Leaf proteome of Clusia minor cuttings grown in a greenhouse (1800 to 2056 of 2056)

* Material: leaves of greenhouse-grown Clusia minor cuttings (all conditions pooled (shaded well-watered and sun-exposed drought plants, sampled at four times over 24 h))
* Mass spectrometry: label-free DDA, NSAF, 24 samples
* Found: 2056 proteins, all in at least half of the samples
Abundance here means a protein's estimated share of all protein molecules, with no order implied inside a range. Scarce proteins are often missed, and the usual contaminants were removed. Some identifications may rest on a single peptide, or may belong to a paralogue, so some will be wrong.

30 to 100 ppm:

| gene or accession | protein |
| --- | --- |
| Cmi0.g10551.t1 | Methionine aminopeptidase 1B, chloroplastic |
| Cmi0.g10609.t1 | Glucan endo-1,3-beta-glucosidase, basic isoform |
| Cmi0.g11405.t1 | Calnexin homolog |
| Cmi0.g11485.t1 | Alcohol dehydrogenase-like 2 |
| Cmi0.g12197.t1 | hypothetical protein |
| Cmi0.g1260.t1 | Acetyl-coenzyme A synthetase, chloroplastic/glyoxysomal |
| Cmi0.g13370.t1 | Chalcone synthase |
| Cmi0.g1343.t1 | Dynamin-related protein 5A |
| Cmi0.g14214.t1 | Polyadenylate-binding protein RBP47B' |
| Cmi0.g14291.t1 | Protein SGT1 homolog B |
| Cmi0.g14311.t1 | 26S proteasome regulatory subunit 7 |
| Cmi0.g14802.t1 | Galactinol synthase 1 |
| Cmi0.g15847.t1 | Bifunctional 3-dehydroquinate dehydratase/shikimate dehydrogenase, chloroplastic |
| Cmi0.g16236.t1 | hypothetical protein |
| Cmi0.g16242.t1 | Aminopeptidase M1 |
| Cmi0.g16254.t2 | hypothetical protein |
| Cmi0.g17179.t1 | Long chain acyl-CoA synthetase 4 |
| Cmi0.g17303.t1 | hypothetical protein |
| Cmi0.g17543.t1 | Protein ABCI7, chloroplastic |
| Cmi0.g17619.t1 | Internal alternative NAD(P)H-ubiquinone oxidoreductase A1, mitochondrial |
| Cmi0.g18558.t1 | Histidinol dehydrogenase, chloroplastic |
| Cmi0.g19292.t1 | Flavonol 7-O-beta-glucosyltransferase UGT74F1 |
| Cmi0.g20020.t1 | Protein ARABIDILLO 2 |
| Cmi0.g20351.t1 | Serine--tRNA ligase, chloroplastic/mitochondrial |
| Cmi0.g20699.t1 | ABC transporter E family member 2 |
| Cmi0.g20835.t1 | Vicianin hydrolase |
| Cmi0.g21097.t1 | Isocitrate dehydrogenase |
| Cmi0.g21201.t1 | Plasma membrane ATPase 4 |
| Cmi0.g21295.t1 | Stearoyl-[acyl-carrier-protein] 9-desaturase, chloroplastic |
| Cmi0.g2138.t1 | Dihydroorotate dehydrogenase (quinone), mitochondrial |
| Cmi0.g2163.t1 | 4-alpha-glucanotransferase, chloroplastic/amyloplastic |
| Cmi0.g21686.t1 | Uncharacterized protein At4g06744 |
| Cmi0.g22035.t1 | Acetyl-CoA acetyltransferase, cytosolic 1 |
| Cmi0.g2215.t1 | Coatomer subunit gamma |
| Cmi0.g22177.t1 | Methylthioribose-1-phosphate isomerase |
| Cmi0.g22588.t1 | AP-4 complex subunit mu |
| Cmi0.g2273.t1 | Probable carboxylesterase 7 |
| Cmi0.g22793.t1 | Protein LYK5 |
| Cmi0.g22798.t1 | Protein ACTIVITY OF BC1 COMPLEX KINASE 3, chloroplastic |
| Cmi0.g2292.t1 | Methylcrotonoyl-CoA carboxylase beta chain, mitochondrial |
| Cmi0.g22925.t2 | (S)-ureidoglycine aminohydrolase |
| Cmi0.g23318.t1 | Probable enoyl-CoA hydratase 1, peroxisomal |
| Cmi0.g23668.t1 | DnaJ protein homolog |
| Cmi0.g23843.t1 | Adenylosuccinate synthetase 2, chloroplastic |
| Cmi0.g24098.t1 | ATP-dependent Clp protease proteolytic subunit 2, mitochondrial |
| Cmi0.g24364.t1 | Peroxidase 12 |
| Cmi0.g2454.t1 | Clavaminate synthase-like protein At3g21360 |
| Cmi0.g2459.t1 | ABC transporter G family member 35 |
| Cmi0.g24853.t1 | Flavonoid 3'-monooxygenase |
| Cmi0.g25546.t1 | hypothetical protein |
| Cmi0.g2602.t1 | Probable alpha-mannosidase At5g13980 |
| Cmi0.g2614.t1 | Ribonuclease TUDOR 1 |
| Cmi0.g26158.t1 | Serine protease SPPA, chloroplastic |
| Cmi0.g26216.t1 | Probable CoA ligase CCL5 |
| Cmi0.g26832.t1 | Dynamin-2B |
| Cmi0.g26843.t1 | Mitochondrial Rho GTPase 1 |
| Cmi0.g27187.t1 | Ubiquitin-activating enzyme E1 2 |
| Cmi0.g273.t1 | hypothetical protein |
| Cmi0.g27323.t1 | Protein LOW PSII ACCUMULATION 1, chloroplastic |
| Cmi0.g2779.t1 | Aspartate carbamoyltransferase 2, chloroplastic |
| Cmi0.g28266.t1 | Peroxisomal acyl-coenzyme A oxidase 1 |
| Cmi0.g28463.t1 | Protein disulfide isomerase pTAC5, chloroplastic |
| Cmi0.g28593.t1 | Protein-L-isoaspartate O-methyltransferase 1 |
| Cmi0.g28612.t1 | Putative F-box protein At4g22660 |
| Cmi0.g29336.t1 | Acetyl-CoA acetyltransferase, cytosolic 1 |
| Cmi0.g29443.t1 | Probable glucan endo-1,3-beta-glucosidase A6 |
| Cmi0.g30607.t1 | Non-functional NADPH-dependent codeinone reductase 2 |
| Cmi0.g30920.t1 | Probable carotenoid cleavage dioxygenase 4, chloroplastic |
| Cmi0.g31121.t1 | hypothetical protein |
| Cmi0.g3134.t1 | Peptide-N4-(N-acetyl-beta-glucosaminyl)asparagine amidase A |
| Cmi0.g3139.t1 | hypothetical protein |
| Cmi0.g31946.t1 | Outer envelope protein 80, chloroplastic |
| Cmi0.g31972.t1 | Linoleate 13S-lipoxygenase 2-1, chloroplastic |
| Cmi0.g32684.t1 | UDP-glucose 6-dehydrogenase 1 |
| Cmi0.g33237.t1 | PP2A regulatory subunit TAP46 |
| Cmi0.g33251.t1 | Probable pectinesterase/pectinesterase inhibitor 61 |
| Cmi0.g34217.t1 | Protein translocase subunit SECA1, chloroplastic |
| Cmi0.g34313.t1 | Dihydrolipoyllysine-residue acetyltransferase component 5 of pyruvate dehydrogenase complex, chloroplastic |
| Cmi0.g35320.t1 | Clathrin heavy chain 2 |
| Cmi0.g35368.t1 | Defective in cullin neddylation protein AAR3 |
| Cmi0.g35676.t1 | hypothetical protein |
| Cmi0.g35782.t1 | Cytochrome P450 736A117 |
| Cmi0.g36041.t1 | Coatomer subunit gamma |
| Cmi0.g36068.t1 | Phenylcoumaran benzylic ether reductase Pyrc5 |
| Cmi0.g36243.t1 | hypothetical protein |
| Cmi0.g36505.t1 | Arginine biosynthesis bifunctional protein ArgJ, chloroplastic |
| Cmi0.g36587.t1 | Argininosuccinate lyase, chloroplastic |
| Cmi0.g36827.t1 | Protein HEAT INTOLERANT 4 |
| Cmi0.g36968.t1 | Heat shock 70 kDa protein 17 |
| Cmi0.g3714.t1 | Glucose-6-phosphate 1-dehydrogenase 1, chloroplastic |
| Cmi0.g37978.t1 | Peptidyl-prolyl cis-trans isomerase CYP37, chloroplastic |
| Cmi0.g38639.t1 | Phospholipid hydroperoxide glutathione peroxidase 1, chloroplastic |
| Cmi0.g38847.t1 | Inner membrane protein PPF-1, chloroplastic |
| Cmi0.g38885.t1 | hypothetical protein |
| Cmi0.g39492.t1 | COP9 signalosome complex subunit 1 |
| Cmi0.g39805.t1 | 3-ketoacyl CoA thiolase 1, peroxisomal |
| Cmi0.g40325.t1 | Bifunctional phosphatase IMPL2, chloroplastic |
| Cmi0.g40335.t1 | Diaminopimelate decarboxylase 2, chloroplastic |
| Cmi0.g42489.t1 | Pentatricopeptide repeat-containing protein At1g02150 |
| Cmi0.g42538.t1 | hypothetical protein |
| Cmi0.g42978.t1 | Glutamine--tRNA ligase |
| Cmi0.g43663.t1 | UDP-glucuronic acid decarboxylase 5 |
| Cmi0.g4444.t1 | UDP-glycosyltransferase 88A1 |
| Cmi0.g44667.t1 | Chalcone synthase |
| Cmi0.g44922.t1 | Secoisolariciresinol dehydrogenase |
| Cmi0.g4533.t1 | COP9 signalosome complex subunit 2 |
| Cmi0.g45872.t1 | Cyanidin 3-O-galactoside 2''-O-xylosyltransferase FGGT1 |
| Cmi0.g45916.t1 | Diaminopimelate epimerase, chloroplastic |
| Cmi0.g46306.t1 | Cysteine--tRNA ligase 2, cytoplasmic |
| Cmi0.g46534.t1 | Serine/threonine-protein phosphatase 5 |
| Cmi0.g4661.t1 | Dihydroorotase, mitochondrial |
| Cmi0.g46834.t1 | Serine/threonine receptor-like kinase NFP |
| Cmi0.g4733.t1 | hypothetical protein |
| Cmi0.g48261.t1 | Ribokinase |
| Cmi0.g48329.t1 | Importin subunit beta-1 |
| Cmi0.g48338.t1 | Soluble starch synthase 1, chloroplastic/amyloplastic |
| Cmi0.g48976.t1 | Probable zinc metallopeptidase EGY3, chloroplastic |
| Cmi0.g50764.t1 | RNA-binding KH domain-containing protein PEPPER |
| Cmi0.g50848.t1 | ER membrane protein complex subunit 7 homolog |
| Cmi0.g50911.t1 | hypothetical protein |
| Cmi0.g52333.t1 | UDP-glycosyltransferase 71A16 |
| Cmi0.g52357.t1 | Elongation factor 1-gamma 2 |
| Cmi0.g53324.t1 | Heterogeneous nuclear ribonucleoprotein 1 |
| Cmi0.g53604.t1 | Isovalerate--CoA ligase AAE2 |
| Cmi0.g53619.t1 | Aspartate--tRNA ligase 2, cytoplasmic |
| Cmi0.g53628.t1 | 12-oxophytodienoate reductase 2 |
| Cmi0.g53687.t1 | Isoaspartyl peptidase/L-asparaginase 1 |
| Cmi0.g5466.t1 | hypothetical protein |
| Cmi0.g54845.t1 | Acetolactate synthase small subunit 2, chloroplastic |
| Cmi0.g55089.t1 | hypothetical protein |
| Cmi0.g55797.t1 | Hydroxyacylglutathione hydrolase cytoplasmic |
| Cmi0.g56157.t1 | NPL4-like protein 1 |
| Cmi0.g56967.t1 | Pleiotropic drug resistance protein 1 |
| Cmi0.g57089.t1 | Alanine aminotransferase 2, mitochondrial |
| Cmi0.g57366.t1 | ATP-dependent Clp protease ATP-binding subunit CLPT1, chloroplastic |
| Cmi0.g5737.t1 | Alcohol dehydrogenase |
| Cmi0.g5752.t1 | RAN GTPase-activating protein 1 |
| Cmi0.g57695.t1 | Importin subunit beta-1 |
| Cmi0.g57697.t1 | Protein phosphatase 2C 57 |
| Cmi0.g58085.t1 | Cystathionine beta-lyase, chloroplastic |
| Cmi0.g58156.t1 | Imidazole glycerol phosphate synthase hisHF, chloroplastic |
| Cmi0.g60244.t1 | Aspartic proteinase A1 |
| Cmi0.g61810.t1 | N6-mAMP deaminase |
| Cmi0.g61876.t1 | Cyclase-associated protein 1 |
| Cmi0.g61952.t1 | Glutamate--tRNA ligase, chloroplastic/mitochondrial |
| Cmi0.g6222.t1 | NAD-dependent malic enzyme 1, mitochondrial |
| Cmi0.g6318.t1 | GrpE protein homolog 2, mitochondrial |
| Cmi0.g64971.t1 | Leucine-rich repeat extensin-like protein 2 |
| Cmi0.g6552.t1 | Beta-hexosaminidase 2 |
| Cmi0.g65851.t1 | Serine/threonine-protein kinase SAPK3 |
| Cmi0.g65875.t1 | Probable enoyl-CoA hydratase 2, mitochondrial |
| Cmi0.g66023.t1 | Aconitate hydratase 1 |
| Cmi0.g66701.t1 | Subtilisin-like protease SBT1.4 |
| Cmi0.g67094.t1 | Probable amidase At4g34880 |
| Cmi0.g67113.t1 | Amidophosphoribosyltransferase 2, chloroplastic |
| Cmi0.g6722.t1 | Dicarboxylate transporter 1, chloroplastic |
| Cmi0.g67385.t1 | FHA domain-containing protein FHA2 |
| Cmi0.g67624.t1 | Sucrose-phosphatase 2 |
| Cmi0.g67647.t1 | 26S proteasome non-ATPase regulatory subunit 1 homolog A |
| Cmi0.g68107.t1 | NADH dehydrogenase [ubiquinone] flavoprotein 2, mitochondrial |
| Cmi0.g68156.t1 | Ferredoxin--NADP reductase, root isozyme, chloroplastic |
| Cmi0.g68547.t1 | Sorting nexin 2B |
| Cmi0.g69290.t1 | Glutamyl-tRNA(Gln) amidotransferase subunit A, chloroplastic/mitochondrial |
| Cmi0.g69542.t1 | Probable inactive receptor kinase At1g48480 |
| Cmi0.g69678.t1 | Probable inactive purple acid phosphatase 1 |
| Cmi0.g70221.t1 | Probable LRR receptor-like serine/threonine-protein kinase At1g56130 |
| Cmi0.g71023.t1 | Alpha-glucan water dikinase, chloroplastic |
| Cmi0.g7119.t1 | Cytochrome P450 81Q32 |
| Cmi0.g7123.t1 | Cytochrome P450 81Q32 |
| Cmi0.g71835.t1 | External alternative NAD(P)H-ubiquinone oxidoreductase B1, mitochondrial |
| Cmi0.g71877.t1 | Beta-glucosidase 44 |
| Cmi0.g72720.t1 | Malonyl-CoA:anthocyanidin 5-O-glucoside-6''-O-malonyltransferase |
| Cmi0.g72731.t1 | UDP-glucose 6-dehydrogenase 1 |
| Cmi0.g72945.t1 | Glutathione S-transferase L3 |
| Cmi0.g73086.t1 | PTI1-like tyrosine-protein kinase 3 |
| Cmi0.g73634.t1 | hypothetical protein |
| Cmi0.g73723.t1 | Protein DJ-1 homolog D |
| Cmi0.g74211.t1 | Bifunctional monothiol glutaredoxin-S16, chloroplastic |
| Cmi0.g74938.t1 | Adenylosuccinate synthetase 2, chloroplastic |
| Cmi0.g75413.t1 | Protein EXPORTIN 1A |
| Cmi0.g75527.t1 | Dihydropyrimidine dehydrogenase (NADP(+)), chloroplastic |
| Cmi0.g75546.t1 | Phosphatidylserine decarboxylase proenzyme 2 |
| Cmi0.g76756.t1 | Aminopeptidase P2 |
| Cmi0.g76843.t1 | Probable aldo-keto reductase 1 |
| Cmi0.g77487.t1 | Uncharacterized protein At5g49945 |
| Cmi0.g77982.t1 | hypothetical protein |
| Cmi0.g78148.t1 | hypothetical protein |
| Cmi0.g78874.t1 | Putative ion channel POLLUX-like 2 |
| Cmi0.g79424.t1 | Pyrophosphate--fructose 6-phosphate 1-phosphotransferase subunit alpha |
| Cmi0.g79431.t1 | V-type proton ATPase subunit D |
| Cmi0.g80542.t1 | Pyridoxal reductase, chloroplastic |
| Cmi0.g80781.t1 | Bifunctional protein FolD 4, chloroplastic |
| Cmi0.g8117.t1 | Alpha-galactosidase |
| Cmi0.g81559.t1 | Primary amine oxidase |
| Cmi0.g81595.t1 | ATP sulfurylase 1, chloroplastic |
| Cmi0.g81610.t1 | Putative ion channel POLLUX-like 2 |
| Cmi0.g81685.t1 | Arginine--tRNA ligase, chloroplastic/mitochondrial |
| Cmi0.g83203.t1 | Glucan endo-1,3-beta-glucosidase 8 |
| Cmi0.g83693.t1 | Clathrin heavy chain 1 |
| Cmi0.g83933.t1 | ABC transporter G family member 7 |
| Cmi0.g84275.t1 | Uracil phosphoribosyltransferase |
| Cmi0.g84284.t1 | ARMADILLO BTB ARABIDOPSIS PROTEIN 1 |
| Cmi0.g85963.t1 | Nuclear transport factor 2 |
| Cmi0.g8609.t1 | Putative syntaxin-131 |
| Cmi0.g86437.t1 | Probable serine protease EDA2 |
| Cmi0.g86458.t1 | Cysteine proteinase 15A |
| Cmi0.g87747.t1 | Pheophytinase, chloroplastic |
| Cmi0.g8876.t1 | Glyoxysomal fatty acid beta-oxidation multifunctional protein MFP-a |
| Cmi0.g90034.t1 | Serine carboxypeptidase-like 45 |
| Cmi0.g91263.t1 | Probable pectinesterase/pectinesterase inhibitor 6 |
| Cmi0.g91279.t1 | SEC12-like protein 2 |
| Cmi0.g91734.t1 | hypothetical protein |
| Cmi0.g92204.t1 | Protein NUCLEAR FUSION DEFECTIVE 4 |
| Cmi0.g93443.t1 | 15-cis-phytoene desaturase, chloroplastic/chromoplastic |
| Cmi0.g93897.t1 | Loganic acid O-methyltransferase |
| Cmi0.g94002.t1 | Protein disulfide isomerase-like 1-4 |
| Cmi0.g94701.t1 | hypothetical protein |
| Cmi0.g95108.t1 | Universal stress protein PHOS32 |
| Cmi0.g9606.t1 | Dolichyl-diphosphooligosaccharide--protein glycosyltransferase subunit 1A |
| Cmi0.g96898.t1 | [Pyruvate dehydrogenase (acetyl-transferring)] kinase, mitochondrial |
| Cmi0.g96940.t1 | Phosphoribosylaminoimidazole carboxylase, chloroplastic |
| Cmi0.g97184.t1 | Aspartic proteinase Asp1 |
| Cmi0.g97419.t1 | hypothetical protein |
| Cmi0.g98084.t1 | NAD-dependent malic enzyme 59 kDa isoform, mitochondrial |
| Cmi0.g98336.t1 | hypothetical protein |
| Cmi0.g98458.t1 | Plasma membrane ATPase 1 |
| Cmi0.g98534.t1 | Heterogeneous nuclear ribonucleoprotein 1 |
| Cmi0.g98599.t1 | Coatomer subunit delta |
| Cmi0.g99139.t1 | Beta-glucosidase 42 |
| Cmi0.g99299.t1 | RuvB-like protein 1 |

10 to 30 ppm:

| id | protein |
| --- | --- |
| Cmi0.g10086.t1 | Zeta-carotene desaturase, chloroplastic/chromoplastic |
| Cmi0.g16065.t1 | Lon protease homolog, mitochondrial |
| Cmi0.g16078.t1 | Eukaryotic translation initiation factor 3 subunit A |
| Cmi0.g19418.t1 | Leucine--tRNA ligase, cytoplasmic |
| Cmi0.g24100.t1 | Alanine--tRNA ligase |
| Cmi0.g2553.t1 | 26S proteasome non-ATPase regulatory subunit 1 homolog A |
| Cmi0.g28672.t2 | Methylcrotonoyl-CoA carboxylase subunit alpha, mitochondrial |
| Cmi0.g29955.t1 | Spliceosome-associated protein 130 B |
| Cmi0.g31654.t1 | 3-isopropylmalate dehydratase large subunit, chloroplastic |
| Cmi0.g36985.t1 | hypothetical protein |
| Cmi0.g3761.t1 | hypothetical protein |
| Cmi0.g37850.t1 | Pentatricopeptide repeat-containing protein At1g26460, mitochondrial |
| Cmi0.g42384.t1 | CSC1-like protein ERD4 |
| Cmi0.g44037.t1 | Transportin-1 |
| Cmi0.g57898.t1 | Pantothenate kinase 2 |
| Cmi0.g64062.t1 | Tripeptidyl-peptidase 2 |
| Cmi0.g64090.t1 | Chitin elicitor receptor kinase 1 |
| Cmi0.g66429.t1 | Probable CoA ligase CCL7 |
| Cmi0.g69978.t1 | Zinc finger BED domain-containing protein DAYSLEEPER |
| Cmi0.g72293.t1 | Kinesin-like protein KIN-14A |
| Cmi0.g76571.t1 | Cleavage stimulation factor subunit 77 |
| Cmi0.g78069.t1 | L-type lectin-domain containing receptor kinase IV.2 |
| Cmi0.g86465.t1 | Uncharacterized TPR repeat-containing protein At1g05150 |
| Cmi0.g89813.t1 | hypothetical protein |
| Cmi0.g93095.t1 | Probable sucrose-phosphate synthase 1 |
| Cmi0.g95871.t1 | Acetyl-coenzyme A synthetase, chloroplastic/glyoxysomal |
| Cmi0.g98739.t1 | Glutamine--tRNA ligase |